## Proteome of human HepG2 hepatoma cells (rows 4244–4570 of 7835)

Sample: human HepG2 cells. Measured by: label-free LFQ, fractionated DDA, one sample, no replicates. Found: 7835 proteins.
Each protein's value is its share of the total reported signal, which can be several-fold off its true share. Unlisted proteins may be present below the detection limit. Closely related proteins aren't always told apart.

• NCBP2; 14 ppm
• PPP1R9B; 14 ppm
• SMARCAL1; 14 ppm
• TTC19; 14 ppm
• NAGA; 14 ppm
• ELOVL5; 14 ppm
• GINS4; 14 ppm
• PHF10; 14 ppm
• ABL1; 14 ppm
• BCKDK; 14 ppm
• COX19; 14 ppm
• GRB7; 14 ppm
• FIS1; 14 ppm
• MORF4L2; 14 ppm
• ABCB8; 14 ppm
• PYCR3; 14 ppm
• MAEA; 14 ppm
• TMEM192; 14 ppm
• CHMP3; 14 ppm
• KDSR; 14 ppm
• MIOS; 14 ppm
• TIMM29; 14 ppm
• PLCB3; 14 ppm
• ATG7; 14 ppm
• PKD1; 14 ppm
• TOE1; 14 ppm
• CYBC1; 14 ppm
• MFSD10; 14 ppm
• DSC1; 14 ppm
• JMJD1C; 14 ppm
• GCHFR; 14 ppm
• ACP6; 14 ppm
• VPS16; 14 ppm
• NISCH; 14 ppm
• RAB5A; 14 ppm
• POP7; 14 ppm
• ZFP36L2; 14 ppm
• COMMD3-BMI1; 14 ppm
• NIPSNAP3A; 14 ppm
• GIT2; 14 ppm
• IGLON5; 14 ppm
• ZDHHC5; 14 ppm
• DAB2IP; 14 ppm
• TCEAL4; 14 ppm
• RPUSD3; 14 ppm
• ARMC1; 14 ppm
• MED15; 14 ppm
• DDR2; 14 ppm
• THADA; 14 ppm
• ATP5IF1; 14 ppm
• RBM7; 14 ppm
• EML3; 14 ppm
• TNFRSF10B; 14 ppm
• FASTKD1; 14 ppm
• ZZEF1; 14 ppm
• PEF1; 14 ppm
• ENO3; 14 ppm
• SFT2D3; 14 ppm
• MPDZ; 14 ppm
• TTC28; 14 ppm
• SH3BGRL2; 14 ppm
• SASH1; 14 ppm
• NANP; 14 ppm
• PALM; 14 ppm
• TRMT10A; 14 ppm
• DERL2; 14 ppm
• ERCC6L; 14 ppm
• TMEM167A; 14 ppm
• CUSTOS; 14 ppm
• PIP4P1; 14 ppm
• SMAD2; 14 ppm
• MRPL21; 14 ppm
• LRRC8D; 14 ppm
• TUT7; 14 ppm
• NRAS; 14 ppm
• BET1L; 14 ppm
• CA5A; 14 ppm
• NUDT1; 14 ppm
• NT5DC3; 14 ppm
• LRRC41; 14 ppm
• MAP1LC3B/MAP1LC3B2; 14 ppm
• TCF20; 14 ppm
• ACYP1; 14 ppm
• RABIF; 14 ppm
• ZNF768; 14 ppm
• MRPL30; 14 ppm
• GLTPD2; 14 ppm
• RMND5A; 14 ppm
• MET; 14 ppm
• PTER; 14 ppm
• C2orf49; 14 ppm
• RSRC1; 14 ppm
• CNOT10; 14 ppm
• LENG8; 14 ppm
• GINS1; 14 ppm
• MTO1; 14 ppm
• SMG9; 14 ppm
• LRCH4; 14 ppm
• MED27; 13 ppm
• EI24; 13 ppm
• STK10; 13 ppm
• MAP4K5; 13 ppm
• PARG; 13 ppm
• ACSM2B; 13 ppm
• ANKRD54; 13 ppm
• OTUD4; 13 ppm
• NACC1; 13 ppm
• MNAT1; 13 ppm
• ZC3HAV1L; 13 ppm
• ZNG1B; 13 ppm
• DLGAP4; 13 ppm
• HAUS6; 13 ppm
• AZI1; 13 ppm
• MAL2; 13 ppm
• TMEM9; 13 ppm
• DUSP12; 13 ppm
• SCAF1; 13 ppm
• HSD3B7; 13 ppm
• CDC37L1; 13 ppm
• TMEM181; 13 ppm
• CAVIN1; 13 ppm
• MOCS3; 13 ppm
• NUDT16L1; 13 ppm
• RIMOC1; 13 ppm
• CACTIN; 13 ppm
• CUTC; 13 ppm
• SLC30A7; 13 ppm
• TTC5; 13 ppm
• RWDD4; 13 ppm
• CHCHD1; 13 ppm
• SMAP1; 13 ppm
• HMOX1; 13 ppm
• ZNF318; 13 ppm
• KCMF1; 13 ppm
• AVL9; 13 ppm
• IQSEC1; 13 ppm
• THUMPD3; 13 ppm
• NFATC2; 13 ppm
• ACAD10; 13 ppm
• SPATS2; 13 ppm
• FARS2; 13 ppm
• FAM177A1; 13 ppm
• UBAC2; 13 ppm
• STXBP4; 13 ppm
• NARS; 13 ppm
• FTSJ1; 13 ppm
• DEGS1; 13 ppm
• C6orf120; 13 ppm
• WIPF2; 13 ppm
• AMACR; 13 ppm
• GNPAT; 13 ppm
• METTL17; 13 ppm
• TMUB1; 13 ppm
• LRRC20; 13 ppm
• SSH3; 13 ppm
• COMTD1; 13 ppm
• RUSF1; 13 ppm
• ARRB2; 13 ppm
• NDUFAF5; 13 ppm
• PMS1; 13 ppm
• EHMT2; 13 ppm
• OPA3; 13 ppm
• TSPO; 13 ppm
• UBXN6; 13 ppm
• VPS50; 13 ppm
• TRIOBP; 13 ppm
• GLYCTK; 13 ppm
• ACAP2; 13 ppm
• MLH1; 13 ppm
• SNX8; 13 ppm
• CDKN1B; 13 ppm
• ANK2; 13 ppm
• B3KQ18, Alpha-1,3-mannosyl-glycoprotein 2-beta-N-acetylglucosaminyltransferase; 13 ppm
• TSC2; 13 ppm
• SP100; 13 ppm
• POLR2M; 13 ppm
• HDHD2; 13 ppm
• BCL10; 13 ppm
• CHEK2; 13 ppm
• UBE2H; 13 ppm
• CCNL1; 13 ppm
• PLPP3; 13 ppm
• LYN; 13 ppm
• PIP5K1A; 13 ppm
• MYO19; 13 ppm
• AIDA; 13 ppm
• PARP4; 13 ppm
• SIN3B; 13 ppm
• DEF6; 13 ppm
• ACAD11; 13 ppm
• ZC3H7B; 13 ppm
• MYCBP2; 13 ppm
• DNAJB2; 13 ppm
• FAM241A; 13 ppm
• SLMAP; 13 ppm
• PRKACA; 13 ppm
• MMTAG2; 13 ppm
• UBR7; 13 ppm
• ZC3H13; 13 ppm
• NOL4L; 12 ppm
• USP6NL; 12 ppm
• KEAP1; 12 ppm
• PRPF39; 12 ppm
• SERPINA5; 12 ppm
• SLC25A19; 12 ppm
• VEZF1; 12 ppm
• RGS10; 12 ppm
• MPHOSPH6; 12 ppm
• MAP3K7; 12 ppm
• NSMCE4A; 12 ppm
• HERPUD1; 12 ppm
• CASP4; 12 ppm
• FAM107B; 12 ppm
• P3H4; 12 ppm
• RBPJ; 12 ppm
• CCDC90B; 12 ppm
• RTN4IP1; 12 ppm
• TRMT11; 12 ppm
• FRYL; 12 ppm
• ARPC1A; 12 ppm
• MIS12; 12 ppm
• VPS8; 12 ppm
• BST2; 12 ppm
• ZMYM2; 12 ppm
• DOLPP1; 12 ppm
• INTS10; 12 ppm
• MID1IP1; 12 ppm
• PGGT1B; 12 ppm
• ACT; 12 ppm
• TEAD4; 12 ppm
• ERCC4; 12 ppm
• HIF1AN; 12 ppm
• TOX4; 12 ppm
• GFER; 12 ppm
• LAMTOR2; 12 ppm
• EAPP; 12 ppm
• FCHO2; 12 ppm
• UGGT2; 12 ppm
• MBNL3; 12 ppm
• G6PC3; 12 ppm
• GTF2H1; 12 ppm
• METAP1D; 12 ppm
• SLC7A11; 12 ppm
• KHNYN; 12 ppm
• SIRT1; 12 ppm
• POLD2; 12 ppm
• GRK2; 12 ppm
• TENT4B; 12 ppm
• FAM32A; 12 ppm
• HECTD4; 12 ppm
• TTC17; 12 ppm
• RBMS1; 12 ppm
• FAM20B; 12 ppm
• INTS5; 12 ppm
• CHRAC1; 12 ppm
• NGEF; 12 ppm
• TRPV2; 12 ppm
• GTF2A1; 12 ppm
• DAGLB; 12 ppm
• MAPKAPK3; 12 ppm
• BEND3; 12 ppm
• SLC12A6; 12 ppm
• GGA1; 12 ppm
• KMT2C; 12 ppm
• LGALS2; 12 ppm
• MBNL2; 12 ppm
• RSAD1; 12 ppm
• TARS3; 12 ppm
• USP3; 12 ppm
• B7Z5V6, Lysosomal alpha-glucosidase; 12 ppm
• EFR3A; 12 ppm
• CDKAL1; 12 ppm
• CSNK1G3; 12 ppm
• DOCK5; 12 ppm
• TADA3; 12 ppm
• URI1; 12 ppm
• SHARPIN; 12 ppm
• IBTK; 12 ppm
• CTDSPL2; 12 ppm
• CRLF3; 12 ppm
• POLG2; 12 ppm
• RAB43; 12 ppm
• VIPAS39; 12 ppm
• RRP36; 12 ppm
• MBD3; 12 ppm
• RFX1; 12 ppm
• ACTR8; 12 ppm
• ACSM3; 12 ppm
• ARID4B; 12 ppm
• MYO18B; 12 ppm
• DNAJC1; 12 ppm
• MKLN1; 12 ppm
• SEMA4G; 12 ppm
• DYNC2H1; 12 ppm
• MTNAP1; 12 ppm
• RPUSD4; 12 ppm
• B4DM08, Cytochrome c oxidase assembly factor 6 homolog; 12 ppm
• INTS9; 12 ppm
• KATNA1; 12 ppm
• GDPD1; 12 ppm
• C3orf33; 12 ppm
• GINS3; 12 ppm
• CHUK; 12 ppm
• FKBP14; 12 ppm
• PAPSS2; 12 ppm
• SPAST; 12 ppm
• SMIM12; 12 ppm
• MLXIPL; 12 ppm
• PGM5; 12 ppm
• TDP2; 12 ppm
• SNAP29; 12 ppm
• REPIN1; 12 ppm
• ERAP2; 12 ppm
• SIGMAR1; 12 ppm
• ERBB3; 12 ppm
• MED8; 12 ppm
• TLE1; 12 ppm
• COQ3; 12 ppm
• BDH2; 12 ppm
• JAK1; 12 ppm
• ABCC4; 12 ppm
• C1orf122; 12 ppm
• EVA1A; 12 ppm
• PATZ1; 12 ppm
• AMFR; 12 ppm
• SNX7; 12 ppm
• RABAC1; 12 ppm